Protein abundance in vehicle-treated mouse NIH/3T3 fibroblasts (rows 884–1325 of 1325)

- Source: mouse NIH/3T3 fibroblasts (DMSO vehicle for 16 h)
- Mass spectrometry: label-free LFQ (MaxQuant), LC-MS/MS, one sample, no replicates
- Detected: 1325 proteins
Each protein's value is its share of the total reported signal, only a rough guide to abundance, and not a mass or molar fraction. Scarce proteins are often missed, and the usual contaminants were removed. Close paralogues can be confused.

- Cryz, Quinone oxidoreductase: 52 ppm
- Lypla1, Acyl-protein thioesterase 1: 52 ppm
- Mrfap1, MORF4 family-associated protein 1: 52 ppm
- Lsm7, U6 snRNA-associated Sm-like protein LSm7: 52 ppm
- Ybx3, Y-box-binding protein 3: 52 ppm
- Psip1, PC4 and SFRS1-interacting protein: 52 ppm
- Basp1, Brain acid soluble protein 1: 52 ppm
- Srrt, Serrate RNA effector molecule homolog: 52 ppm
- Tsnax, Translin-associated protein X: 51 ppm
- Lsm3, U6 snRNA-associated Sm-like protein LSm3: 51 ppm
- Thbs1, Thrombospondin-1: 51 ppm
- Bgn, Biglycan: 51 ppm
- Colgalt1, Procollagen galactosyltransferase 1: 51 ppm
- Eif3k, Eukaryotic translation initiation factor 3 subunit K: 50 ppm
- Acin1, Apoptotic chromatin condensation inducer in the nucleus: 50 ppm
- Cope, Coatomer subunit epsilon: 50 ppm
- Vbp1, Prefoldin subunit 3: 50 ppm
- Sugt1, Protein SGT1 homolog: 49 ppm
- Eif1a, Eukaryotic translation initiation factor 1A: 49 ppm
- Timm13, Mitochondrial import inner membrane translocase subunit Tim13: 49 ppm
- Usp7, Ubiquitin carboxyl-terminal hydrolase 7: 49 ppm
- Cd109, CD109 antigen: 48 ppm
- Tmpo, Lamina-associated polypeptide 2, isoforms alpha/zeta: 48 ppm
- Hnrnpm, Heterogeneous nuclear ribonucleoprotein M: 48 ppm
- Mat2b, Methionine adenosyltransferase 2 subunit beta: 48 ppm
- Pafah1b1, Platelet-activating factor acetylhydrolase IB subunit beta: 48 ppm
- Hcfc1, Host cell factor 1: 48 ppm
- Wdr12, Ribosome biogenesis protein WDR12: 48 ppm
- Mpi, Mannose-6-phosphate isomerase: 48 ppm
- Mvd, Diphosphomevalonate decarboxylase: 48 ppm
- Ak1, Adenylate kinase isoenzyme 1: 48 ppm
- Rsu1, Ras suppressor protein 1: 47 ppm
- Nt5c, 5'(3')-deoxyribonucleotidase, cytosolic type: 47 ppm
- Mthfd2, Bifunctional methylenetetrahydrofolate dehydrogenase/cyclohydrolase, mitochondrial: 47 ppm
- Lactb2, Endoribonuclease LACTB2: 47 ppm
- Uqcrc1, Cytochrome b-c1 complex subunit 1, mitochondrial: 47 ppm
- Ctbp2, C-terminal-binding protein 2: 46 ppm
- Snrnp70, U1 small nuclear ribonucleoprotein 70 kDa: 46 ppm
- Acad9, Complex I assembly factor ACAD9, mitochondrial: 46 ppm
- Txlna, Alpha-taxilin: 46 ppm
- Cpsf6, Cleavage and polyadenylation specificity factor subunit 6: 46 ppm
- Pole3, DNA polymerase epsilon subunit 3: 46 ppm
- Apeh, Acylamino-acid-releasing enzyme: 46 ppm
- Abcf2, ATP-binding cassette sub-family F member 2: 46 ppm
- Snrpa, U1 small nuclear ribonucleoprotein A: 46 ppm
- Otub1, Ubiquitin thioesterase OTUB1: 45 ppm
- Sfr1, Swi5-dependent recombination DNA repair protein 1 homolog: 45 ppm
- Dnmt1, DNA (cytosine-5)-methyltransferase 1: 45 ppm
- Arfip1, Arfaptin-1: 44 ppm
- Pafah1b3, Platelet-activating factor acetylhydrolase IB subunit alpha1: 44 ppm
- Srrm1, Serine/arginine repetitive matrix protein 1: 44 ppm
- Eif3g, Eukaryotic translation initiation factor 3 subunit G: 44 ppm
- Acaa2, 3-ketoacyl-CoA thiolase, mitochondrial: 44 ppm
- Lsm6, U6 snRNA-associated Sm-like protein LSm6: 43 ppm
- Timm8b, Mitochondrial import inner membrane translocase subunit Tim8 B: 43 ppm
- Prcp, Lysosomal Pro-X carboxypeptidase: 43 ppm
- Uap1, UDP-N-acetylhexosamine pyrophosphorylase: 42 ppm
- Exosc5, Exosome complex component RRP46: 42 ppm
- Hddc2, 5'-deoxynucleotidase HDDC2: 42 ppm
- Papss1, Bifunctional 3'-phosphoadenosine 5'-phosphosulfate synthase 1: 42 ppm
- Smap, Small acidic protein: 42 ppm
- Thop1, Thimet oligopeptidase: 41 ppm
- Api5, Apoptosis inhibitor 5: 41 ppm
- Lsm12, Protein LSM12: 41 ppm
- Psmg1, Proteasome assembly chaperone 1: 41 ppm
- Cbx1, Chromobox protein homolog 1: 41 ppm
- Mmut, Methylmalonyl-CoA mutase, mitochondrial: 41 ppm
- Nenf, Neudesin: 41 ppm
- Sumo1, Small ubiquitin-related modifier 1: 41 ppm
- Matr3, Matrin-3: 41 ppm
- Srp14, Signal recognition particle 14 kDa protein: 41 ppm
- Banf1, Barrier-to-autointegration factor: 41 ppm
- Atxn2l, Ataxin-2-like protein: 40 ppm
- Iars1, Isoleucine--tRNA ligase, cytoplasmic: 40 ppm
- Cwc15, Spliceosome-associated protein CWC15 homolog: 40 ppm
- Nedd8, Ubiquitin-like protein NEDD8: 40 ppm
- Phf5a, PHD finger-like domain-containing protein 5A: 40 ppm
- Nop58, Nucleolar protein 58: 40 ppm
- Hdac1, Histone deacetylase 1: 40 ppm
- Cavin2, Caveolae-associated protein 2: 40 ppm
- Trnt1, CCA tRNA nucleotidyltransferase 1, mitochondrial: 39 ppm
- Nploc4, Nuclear protein localization protein 4 homolog: 39 ppm
- Grcc10, Protein C10: 39 ppm
- Ifi30, Gamma-interferon-inducible lysosomal thiol reductase: 39 ppm
- Hibadh, 3-hydroxyisobutyrate dehydrogenase, mitochondrial: 38 ppm
- Ero1a, ERO1-like protein alpha: 38 ppm
- Cotl1, Coactosin-like protein: 38 ppm
- Eif3l, Eukaryotic translation initiation factor 3 subunit L: 38 ppm
- Ezr, Ezrin: 38 ppm
- Coro1c, Coronin-1C: 38 ppm
- Lonp1, Lon protease homolog, mitochondrial: 38 ppm
- Acadl, Long-chain specific acyl-CoA dehydrogenase, mitochondrial: 38 ppm
- Mob4, MOB-like protein phocein: 38 ppm
- Gmfb, Glia maturation factor beta: 38 ppm
- Sms, Spermine synthase: 38 ppm
- Ranbp3, Ran-binding protein 3: 38 ppm
- Ddx3x/Ddx3y/D1Pas1, ATP-dependent RNA helicase DDX3X: 37 ppm
- Atp5f1e, ATP synthase F(1) complex subunit epsilon, mitochondrial: 37 ppm
- Dusp3, Dual specificity protein phosphatase 3: 36 ppm
- Urod, Uroporphyrinogen decarboxylase: 36 ppm
- Acadm, Medium-chain specific acyl-CoA dehydrogenase, mitochondrial: 36 ppm
- Ccdc150, Coiled-coil domain-containing protein 150: 36 ppm
- Napa, Alpha-soluble NSF attachment protein: 36 ppm
- Mecr, Enoyl-[acyl-carrier-protein] reductase, mitochondrial: 36 ppm
- Hexim1, Protein HEXIM1: 36 ppm
- Bzw2, eIF5-mimic protein 1: 36 ppm
- Pabpn1, Polyadenylate-binding protein 2: 35 ppm
- Gstm2, Glutathione S-transferase Mu 2: 35 ppm
- Rbmxl1/Rbmx, RNA binding motif protein, X-linked-like-1: 35 ppm
- Pcmt1, Protein-L-isoaspartate(D-aspartate) O-methyltransferase: 35 ppm
- Dync1i2, Cytoplasmic dynein 1 intermediate chain 2: 35 ppm
- Twf1, Twinfilin-1: 35 ppm
- Aimp2, Aminoacyl tRNA synthase complex-interacting multifunctional protein 2: 35 ppm
- Efhd2, EF-hand domain-containing protein D2: 35 ppm
- Dr1, Protein Dr1: 35 ppm
- Cox5b, Cytochrome c oxidase subunit 5B, mitochondrial: 34 ppm
- Clpp, ATP-dependent Clp protease proteolytic subunit, mitochondrial: 34 ppm
- Nfu1, NFU1 iron-sulfur cluster scaffold homolog, mitochondrial: 34 ppm
- Ube2c, Ubiquitin-conjugating enzyme E2 C: 34 ppm
- Nup50, Nuclear pore complex protein Nup50: 34 ppm
- Cd34, Hematopoietic progenitor cell antigen CD34: 34 ppm
- Lyar, Cell growth-regulating nucleolar protein: 34 ppm
- Septin9, Septin-9: 34 ppm
- Rab10, Ras-related protein Rab-10: 34 ppm
- Thumpd1, THUMP domain-containing protein 1: 34 ppm
- Mvk, Mevalonate kinase: 34 ppm
- Nop56, Nucleolar protein 56: 34 ppm
- Cops6, COP9 signalosome complex subunit 6: 33 ppm
- Nmral1, NmrA-like family domain-containing protein 1: 33 ppm
- Glrx, Glutaredoxin-1: 33 ppm
- Pak2, Serine/threonine-protein kinase PAK 2: 33 ppm
- Idh3g, Isocitrate dehydrogenase [NAD] subunit gamma 1, mitochondrial: 33 ppm
- Clns1a, Methylosome subunit pICln: 33 ppm
- Impact, Protein IMPACT: 33 ppm
- Ewsr1, RNA-binding protein EWS: 32 ppm
- Rpl34, Large ribosomal subunit protein eL34: 32 ppm
- Efemp1, EGF-containing fibulin-like extracellular matrix protein 1: 32 ppm
- Dhps, Deoxyhypusine synthase: 32 ppm
- Hk2, Hexokinase-2: 32 ppm
- Polr2e, DNA-directed RNA polymerases I, II, and III subunit RPABC1: 31 ppm
- Itgb1, Integrin beta-1: 31 ppm
- Impa1, Inositol monophosphatase 1: 31 ppm
- Crkl, Crk-like protein: 31 ppm
- Akap8, A-kinase anchor protein 8: 31 ppm
- Tpd52l2, Tumor protein D54: 31 ppm
- Hnrnpul2, Heterogeneous nuclear ribonucleoprotein U-like protein 2: 31 ppm
- Hnrnph2, Heterogeneous nuclear ribonucleoprotein H2: 31 ppm
- Uchl5, Ubiquitin carboxyl-terminal hydrolase isozyme L5: 31 ppm
- Acyp2, Acylphosphatase-2: 30 ppm
- Farsa, Phenylalanine--tRNA ligase alpha subunit: 30 ppm
- Asah1, Acid ceramidase: 30 ppm
- Snx12, Sorting nexin-12: 30 ppm
- Ppp1r2, Protein phosphatase inhibitor 2: 30 ppm
- Acot9/Acot10, Acyl-coenzyme A thioesterase 9, mitochondrial: 30 ppm
- Dynll2, Dynein light chain 2, cytoplasmic: 30 ppm
- Ptpn11, Tyrosine-protein phosphatase non-receptor type 11: 30 ppm
- Fam107b, Protein FAM107B: 30 ppm
- Clip1, CAP-Gly domain-containing linker protein 1: 30 ppm
- Galk2, N-acetylgalactosamine kinase: 30 ppm
- Pfkl, ATP-dependent 6-phosphofructokinase, liver type: 29 ppm
- Lamtor5, Ragulator complex protein LAMTOR5: 29 ppm
- Dcun1d1, DCN1-like protein 1: 29 ppm
- Acy1, Aminoacylase-1: 29 ppm
- Prpsap2, Phosphoribosyl pyrophosphate synthase-associated protein 2: 29 ppm
- Nif3l1, NIF3-like protein 1: 29 ppm
- Ppp4r2, Serine/threonine-protein phosphatase 4 regulatory subunit 2: 29 ppm
- Capn1, Calpain-1 catalytic subunit: 29 ppm
- Gyg1, Glycogenin-1: 29 ppm
- Plod1, Procollagen-lysine,2-oxoglutarate 5-dioxygenase 1: 28 ppm
- Pef1, Peflin: 28 ppm
- Ttc1, Tetratricopeptide repeat protein 1: 28 ppm
- Cluh, Clustered mitochondria protein homolog: 28 ppm
- Ccdc6, Coiled-coil domain-containing protein 6: 28 ppm
- Rrs1, Ribosome biogenesis regulatory protein homolog: 28 ppm
- Gmpr2, GMP reductase 2: 28 ppm
- Creg1, Protein CREG1: 28 ppm
- Glrx5, Glutaredoxin-related protein 5, mitochondrial: 28 ppm
- Timm9, Mitochondrial import inner membrane translocase subunit Tim9: 28 ppm
- Naxd, ATP-dependent (S)-NAD(P)H-hydrate dehydratase: 28 ppm
- Samhd1, Deoxynucleoside triphosphate triphosphohydrolase SAMHD1: 28 ppm
- Tor1aip2, Torsin-1A-interacting protein 2, isoform IFRG15: 28 ppm
- Triobp, TRIO and F-actin-binding protein: 28 ppm
- Nudt5, ADP-sugar pyrophosphatase: 28 ppm
- Txn2, Thioredoxin, mitochondrial: 28 ppm
- Dnajc24, DnaJ homolog subfamily C member 24: 27 ppm
- Tsr1, Pre-rRNA-processing protein TSR1 homolog: 27 ppm
- Fkbp10, Peptidyl-prolyl cis-trans isomerase FKBP10: 27 ppm
- Szrd1, SUZ RNA-binding domain-containing: 27 ppm
- Nt5c2, Cytosolic purine 5'-nucleotidase: 27 ppm
- Ehd2, EH domain-containing protein 2: 27 ppm
- S100a13, Protein S100-A13: 27 ppm
- Prmt5, Protein arginine N-methyltransferase 5: 27 ppm
- Lgmn, Legumain: 27 ppm
- Stub1, E3 ubiquitin-protein ligase CHIP: 26 ppm
- Wdr77, Methylosome protein WDR77: 26 ppm
- Seh1l, Nucleoporin SEH1: 26 ppm
- Bud31, Protein BUD31 homolog: 26 ppm
- Naa10, N-terminal amino-acid N(alpha)-acetyltransferase NatA: 26 ppm
- Mybbp1a, Myb-binding protein 1A: 26 ppm
- Hirip3, HIRA-interacting protein 3: 26 ppm
- Sephs1, Selenide, water dikinase 1: 26 ppm
- Top1, DNA topoisomerase 1: 26 ppm
- Acadvl, Very long-chain specific acyl-CoA dehydrogenase, mitochondrial: 26 ppm
- Ddx5, Probable ATP-dependent RNA helicase DDX5: 26 ppm
- Nudcd1, NudC domain-containing protein 1: 25 ppm
- Snrpb2, U2 small nuclear ribonucleoprotein B'': 25 ppm
- Eif4ebp1, Eukaryotic translation initiation factor 4E-binding protein 1: 25 ppm
- Pdcl3, Phosducin-like protein 3: 25 ppm
- Eps15, Epidermal growth factor receptor substrate 15: 25 ppm
- Arl3, ADP-ribosylation factor-like protein 3: 24 ppm
- Gps1, COP9 signalosome complex subunit 1: 24 ppm
- Clta, Clathrin light chain A: 24 ppm
- Ssrp1, FACT complex subunit SSRP1: 24 ppm
- Gtf2f2, General transcription factor IIF subunit 2: 24 ppm
- Bcat2, Branched-chain-amino-acid aminotransferase, mitochondrial: 24 ppm
- Hspa14, Heat shock 70 kDa protein 14: 24 ppm
- Rrm2, Ribonucleoside-diphosphate reductase subunit M2: 24 ppm
- Hspbp1, Hsp70-binding protein 1: 24 ppm
- Mapk1, Mitogen-activated protein kinase 1: 24 ppm
- Mcts1, Malignant T-cell-amplified sequence 1: 24 ppm
- Usp15, Ubiquitin carboxyl-terminal hydrolase 15: 24 ppm
- Akr1b7, Aldo-keto reductase family 1 member B7: 23 ppm
- Nsf, Vesicle-fusing ATPase: 23 ppm
- Nup58, Nucleoporin p58/p45: 23 ppm
- Fdx1, Adrenodoxin, mitochondrial: 23 ppm
- Pex19, Peroxisomal biogenesis factor 19: 23 ppm
- Sucla2, Succinate--CoA ligase [ADP-forming] subunit beta, mitochondrial: 23 ppm
- Cpne3, Copine-3: 23 ppm
- Swap70, Switch-associated protein 70: 22 ppm
- Papss2, Bifunctional 3'-phosphoadenosine 5'-phosphosulfate synthase 2: 22 ppm
- Dap, Death-associated protein 1: 22 ppm
- Actr1b, Beta-centractin: 22 ppm
- Pter, N-acetyltaurine hydrolase: 22 ppm
- Hdgfl3, Hepatoma-derived growth factor-related protein 3: 22 ppm
- Prpf19, Pre-mRNA-processing factor 19: 22 ppm
- Fam136a, Protein FAM136A: 22 ppm
- Hmgb3, High mobility group protein B3: 22 ppm
- Col5a1, Collagen alpha-1(V) chain: 22 ppm
- Nipsnap1, Protein NipSnap homolog 1: 22 ppm
- Isyna1, Inositol-3-phosphate synthase 1: 22 ppm
- Uba6, Ubiquitin-like modifier-activating enzyme 6: 22 ppm
- Scoc, Short coiled-coil protein: 22 ppm
- Rpl22l1, Ribosomal protein eL22-like 1: 22 ppm
- Rnmt, mRNA cap guanine-N(7) methyltransferase: 22 ppm
- Washc2, WASH complex subunit 2: 21 ppm
- Sf3b4, Splicing factor 3B subunit 4: 21 ppm
- Jmjd6, Bifunctional arginine demethylase and lysyl-hydroxylase JMJD6: 21 ppm
- Gcat, 2-amino-3-ketobutyrate coenzyme A ligase, mitochondrial: 21 ppm
- Vps28, Vacuolar protein sorting-associated protein 28 homolog: 21 ppm
- Ggact, Gamma-glutamylaminecyclotransferase: 21 ppm
- Eif3e, Eukaryotic translation initiation factor 3 subunit E: 21 ppm
- Dkc1, H/ACA ribonucleoprotein complex subunit DKC1: 21 ppm
- Dnajc2, DnaJ homolog subfamily C member 2: 21 ppm
- Ddah1, N(G),N(G)-dimethylarginine dimethylaminohydrolase 1: 21 ppm
- Pmm2, Phosphomannomutase 2: 21 ppm
- Rsl1d1, Ribosomal L1 domain-containing protein 1: 21 ppm
- Pbdc1, Protein PBDC1: 21 ppm
- Uqcrc2, Cytochrome b-c1 complex subunit 2, mitochondrial: 21 ppm
- Rab2a, Ras-related protein Rab-2A: 21 ppm
- Etf1, Eukaryotic peptide chain release factor subunit 1: 20 ppm
- Cox17, Cytochrome c oxidase copper chaperone: 20 ppm
- Wbp11, WW domain-binding protein 11: 20 ppm
- Poglut3, Protein O-glucosyltransferase 3: 20 ppm
- Kpna4, Importin subunit alpha-3: 20 ppm
- Ipo7, Importin-7: 20 ppm
- Rab1b, Ras-related protein Rab-1B: 20 ppm
- Zwint, Outer kinetochore KNL1 complex subunit ZWINT: 20 ppm
- Plin3, Perilipin-3: 20 ppm
- H1-1, Histone H1.1: 20 ppm
- Map6, Microtubule-associated protein 6: 20 ppm
- Sh3gl1/Sh3gl2, Endophilin-A2: 20 ppm
- Marcksl1, MARCKS-related protein: 19 ppm
- Apip, Methylthioribulose-1-phosphate dehydratase: 19 ppm
- Gnb2/Gnb4, Guanine nucleotide-binding protein G(I)/G(S)/G(T) subunit beta-2: 19 ppm
- Atp5pd, ATP synthase peripheral stalk subunit d, mitochondrial: 19 ppm
- Cops8, COP9 signalosome complex subunit 8: 19 ppm
- Htatsf1, 17S U2 SnRNP complex component HTATSF1: 19 ppm
- Igbp1, Immunoglobulin-binding protein 1: 19 ppm
- Prrc1, Protein PRRC1: 19 ppm
- Chordc1, Cysteine and histidine-rich domain-containing protein 1: 19 ppm
- Gtf2f1, General transcription factor IIF subunit 1: 19 ppm
- Hsd17b4, Peroxisomal multifunctional enzyme type 2: 18 ppm
- Cops7a, COP9 signalosome complex subunit 7a: 18 ppm
- P4ha2, Prolyl 4-hydroxylase subunit alpha-2: 18 ppm
- Nipsnap2, Protein NipSnap homolog 2: 18 ppm
- Skic8, Superkiller complex protein 8: 18 ppm
- Glb1, Beta-galactosidase: 18 ppm
- Creld2, Protein disulfide isomerase Creld2: 18 ppm
- Csnk2a1, Casein kinase II subunit alpha: 18 ppm
- Dnajb1, DnaJ homolog subfamily B member 1: 17 ppm
- Hagh, Hydroxyacylglutathione hydrolase, mitochondrial: 17 ppm
- Hnrnpul1, Heterogeneous nuclear ribonucleoprotein U-like protein 1: 17 ppm
- Ubxn7, UBX domain-containing protein 7: 17 ppm
- Prkar2a, cAMP-dependent protein kinase type II-alpha regulatory subunit: 17 ppm
- Col5a2, Collagen alpha-2(V) chain: 17 ppm
- Srp19, Signal recognition particle 19 kDa protein: 17 ppm
- Arcn1, Coatomer subunit delta: 17 ppm
- Aarsd1, Alanyl-tRNA editing protein Aarsd1: 17 ppm
- Nherf1, Na(+)/H(+) exchange regulatory cofactor NHE-RF1: 17 ppm
- Exosc7, Exosome complex exonuclease RRP42: 17 ppm
- Asl, Argininosuccinate lyase: 16 ppm
- Hadhb, Trifunctional enzyme subunit beta, mitochondrial: 16 ppm
- Ehd1, EH domain-containing protein 1: 16 ppm
- Nip7, 60S ribosome subunit biogenesis protein NIP7 homolog: 16 ppm
- Tra2a, Transformer-2 protein homolog alpha: 16 ppm
- Ogt, UDP-N-acetylglucosamine--peptide N-acetylglucosaminyltransferase 110 kDa subunit: 16 ppm
- Tollip, Toll-interacting protein: 16 ppm
- Snrpa1, U2 small nuclear ribonucleoprotein A': 16 ppm
- Nop2, 28S rRNA (cytosine-C(5))-methyltransferase: 16 ppm
- Nmt2, Glycylpeptide N-tetradecanoyltransferase 2: 16 ppm
- Ap2a2/Ap2a1, AP-2 complex subunit alpha-2: 16 ppm
- Gba1, Lysosomal acid glucosylceramidase: 16 ppm
- Stam2, Signal transducing adapter molecule 2: 16 ppm
- Rbx1, E3 ubiquitin-protein ligase RBX1: 16 ppm
- Sumf2, Inactive C-alpha-formylglycine-generating enzyme 2: 16 ppm
- Wbp2, WW domain-binding protein 2: 16 ppm
- Idh3b, Isocitrate dehydrogenase [NAD] subunit, mitochondrial: 16 ppm
- Ppp1r11, E3 ubiquitin-protein ligase PPP1R11: 16 ppm
- Nol11, Nucleolar protein 11: 16 ppm
- Umps, Uridine 5'-monophosphate synthase: 16 ppm
- Cobll1, Cordon-bleu protein-like 1: 16 ppm
- Rnpep, Aminopeptidase B: 16 ppm
- Rab21, Ras-related protein Rab-21: 16 ppm
- Kpna3, Importin subunit alpha-4: 16 ppm
- Epb41l2, Band 4.1-like protein 2: 16 ppm
- Ddx19a/Ddx25, ATP-dependent RNA helicase DDX19A: 15 ppm
- Parp1, Poly [ADP-ribose] polymerase 1: 15 ppm
- Qrich1, Transcriptional regulator QRICH1: 15 ppm
- Gid8, Glucose-induced degradation protein 8 homolog: 15 ppm
- Tjp2, Tight junction protein 2: 15 ppm
- Cbfb, Core-binding factor subunit beta: 15 ppm
- Chmp2a, Charged multivesicular body protein 2a: 15 ppm
- Cavin3, Caveolae-associated protein 3: 15 ppm
- Rangap1, Ran GTPase-activating protein 1: 14 ppm
- Cd2ap, CD2-associated protein: 14 ppm
- Rpe, Ribulose-phosphate 3-epimerase: 14 ppm
- Ecpas, Proteasome adapter and scaffold protein ECM29: 14 ppm
- Arsa, Arylsulfatase A: 14 ppm
- Chmp1a, Charged multivesicular body protein 1a: 14 ppm
- Ccar1, Cell division cycle and apoptosis regulator protein 1: 14 ppm
- Msh2, DNA mismatch repair protein Msh2: 14 ppm
- Fau, Ubiquitin-like FUBI-ribosomal protein eS30 fusion protein: 14 ppm
- Chlsn, Cholesin: 14 ppm
- Sf3a2, Splicing factor 3A subunit 2: 14 ppm
- Acot2, Acyl-coenzyme A thioesterase 2, mitochondrial: 13 ppm
- Agl, Glycogen debranching enzyme: 13 ppm
- Bicd2, Protein bicaudal D homolog 2: 13 ppm
- Ech1, Delta(3,5)-Delta(2,4)-dienoyl-CoA isomerase, mitochondrial: 13 ppm
- Gpd1l, Glycerol-3-phosphate dehydrogenase 1-like protein: 13 ppm
- Snx5, Sorting nexin-5: 13 ppm
- Prkar2b, cAMP-dependent protein kinase type II-beta regulatory subunit: 13 ppm
- Ncbp2, Nuclear cap-binding protein subunit 2: 13 ppm
- Lrp1, Prolow-density lipoprotein receptor-related protein 1: 13 ppm
- Pus1, Pseudouridylate synthase 1 homolog: 13 ppm
- Mbd3, Methyl-CpG-binding domain protein 3: 13 ppm
- Hmga1, High mobility group protein HMG-I/HMG-Y: 12 ppm
- Eif4e, Eukaryotic translation initiation factor 4E: 12 ppm
- Nufip2, FMR1-interacting protein NUFIP2: 12 ppm
- P3h1, Prolyl 3-hydroxylase 1: 12 ppm
- Cda, Cytidine deaminase: 12 ppm
- Psme3ip1, PSME3-interacting protein: 12 ppm
- Ktn1, Kinectin: 12 ppm
- Gclc, Glutamate--cysteine ligase catalytic subunit: 12 ppm
- Copb2, Coatomer subunit beta': 12 ppm
- Mki67, Proliferation marker protein Ki-67: 12 ppm
- Pdia5, Protein disulfide-isomerase A5: 12 ppm
- Msh6, DNA mismatch repair protein Msh6: 12 ppm
- Rrp1, Ribosomal RNA processing protein 1 homolog A: 12 ppm
- Sec23ip, SEC23-interacting protein: 12 ppm
- Cherp, Calcium homeostasis endoplasmic reticulum protein: 11 ppm
- Klc1, Kinesin light chain 1: 11 ppm
- Mapk14, Mitogen-activated protein kinase 14: 11 ppm
- Ttn, Titin: 11 ppm
- Fah, Fumarylacetoacetase: 11 ppm
- Cdkn2aipnl, CDKN2AIP N-terminal-like protein: 11 ppm
- Eif2b1, Translation initiation factor eIF2B subunit alpha: 11 ppm
- Adh7, All-trans-retinol dehydrogenase [NAD(+)] ADH7: 11 ppm
- Larp4, La-related protein 4: 11 ppm
- Rpa3, Replication protein A 14 kDa subunit: 11 ppm
- Ube3a, Ubiquitin-protein ligase E3A: 11 ppm
- Erc1, ELKS/Rab6-interacting/CAST family member 1: 11 ppm
- Pes1, Pescadillo homolog: 10 ppm
- Naa15, N-alpha-acetyltransferase 15, NatA auxiliary subunit: 10 ppm
- Hmgcl, Hydroxymethylglutaryl-CoA lyase, mitochondrial: 10 ppm
- Lig1, DNA ligase 1: 10 ppm
- Fbxo22, F-box only protein 22: 10 ppm
- Txnl4a, Thioredoxin-like protein 4A: 9.8 ppm
- Plaa, Phospholipase A-2-activating protein: 9.6 ppm
- Mrpl15, Large ribosomal subunit protein uL15m: 9.5 ppm
- Nup85, Nuclear pore complex protein Nup85: 9.3 ppm
- Col3a1, Collagen alpha-1(III) chain: 9.3 ppm
- Bod1l, Biorientation of chromosomes in cell division protein 1-like 1: 9.3 ppm
- Agfg1, Arf-GAP domain and FG repeat-containing protein 1: 9.2 ppm
- Ccn2, CCN family member 2: 9.1 ppm
- Nxn, Nucleoredoxin: 9.1 ppm
- Rai14, Ankycorbin: 9.1 ppm
- Sdf4, 45 kDa calcium-binding protein: 9 ppm
- Dctn5, Dynactin subunit 5: 8.9 ppm
- Ugp2, UTP--glucose-1-phosphate uridylyltransferase: 8.8 ppm
- Hadha, Trifunctional enzyme subunit alpha, mitochondrial: 8.7 ppm
- Eps8, Epidermal growth factor receptor kinase substrate 8: 8.6 ppm
- Cad, Multifunctional protein CAD: 8.5 ppm
- Cab39, Calcium-binding protein 39: 8.5 ppm
- Larp7, La-related protein 7: 8.3 ppm
- Acaa1a/Acaa1b, 3-ketoacyl-CoA thiolase A, peroxisomal: 8.3 ppm
- Rbm27, RNA-binding protein 27: 8.2 ppm
- Srsf9, Serine/arginine-rich splicing factor 9: 8 ppm
- Ipo5, Importin-5: 8 ppm
- Cdk4, Cyclin-dependent kinase 4: 7.9 ppm
- Sdcbp, Syntenin-1: 7.8 ppm
- Bsg, Basigin: 7.6 ppm
- Cfap36, Cilia- and flagella-associated protein 36: 7.5 ppm
- Birc5, Baculoviral IAP repeat-containing protein 5: 7.5 ppm
- Fnta, Protein farnesyltransferase/geranylgeranyltransferase type-1 subunit alpha: 7.4 ppm
- Rbbp5, Retinoblastoma-binding protein 5: 7.3 ppm
- Uhrf1, E3 ubiquitin-protein ligase UHRF1: 6.9 ppm
- Akt1s1, Proline-rich AKT1 substrate 1: 6.6 ppm
- Fahd1, Oxaloacetate tautomerase FAHD1, mitochondrial: 6.5 ppm
- Psmg2, Proteasome assembly chaperone 2: 6.4 ppm
- Pnn, Pinin: 6.4 ppm
- Pofut2, GDP-fucose protein O-fucosyltransferase 2: 6.2 ppm
- Ogfr, Opioid growth factor receptor: 6.2 ppm
- Numa1, Nuclear mitotic apparatus protein 1: 6.1 ppm
- Gfpt1/Gfpt2, Glutamine--fructose-6-phosphate aminotransferase [isomerizing] 1: 6 ppm
- Clip2, CAP-Gly domain-containing linker protein 2: 5.9 ppm
- Rbm28, RNA-binding protein 28: 5.8 ppm
- Sec31a, Protein transport protein Sec31A: 5.7 ppm
- Vps4b, Vacuolar protein sorting-associated protein 4B: 5.7 ppm
- Nudcd3, NudC domain-containing protein 3: 5.6 ppm
- Q5EBG8, Uncharacterized protein C1orf50 homolog: 5.6 ppm
- Mrpl39, Large ribosomal subunit protein mL39: 5.5 ppm
- Gga1, ADP-ribosylation factor-binding protein GGA1: 5.5 ppm
- Gnas, Guanine nucleotide-binding protein G(s) subunit alpha isoforms short: 5.4 ppm
- Zc3h4, Zinc finger CCCH domain-containing protein 4: 5.4 ppm
- Uri1, Unconventional prefoldin RPB5 interactor: 4.9 ppm
- Kcmf1, E3 ubiquitin-protein ligase KCMF1: 4.7 ppm
- Kctd5, BTB/POZ domain-containing protein KCTD5: 4.6 ppm
- Exosc2, Exosome complex component RRP4: 4.1 ppm
- Ass1, Argininosuccinate synthase: 4 ppm
- Tdp1, Tyrosyl-DNA phosphodiesterase 1: 3.2 ppm
- Ogdhl, 2-oxoglutarate dehydrogenase-like, mitochondrial: 2.9 ppm
- Wdhd1, WD repeat and HMG-box DNA-binding protein 1: 2.3 ppm